== Trypanosoma cruzi Tc00.1047053508613.30 – Peroxisomal membrane protein 4, putative ==

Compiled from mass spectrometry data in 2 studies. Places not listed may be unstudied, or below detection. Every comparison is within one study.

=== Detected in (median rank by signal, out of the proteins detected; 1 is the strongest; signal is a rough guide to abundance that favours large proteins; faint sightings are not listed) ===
cultured cells	#1200 of 1900 (1 study)
amastigotes	#1800 of 4700 (1 study)
epimastigotes	#3400 of 7500 (1 study)
trypomastigotes	#2400 of 3400 (1 study)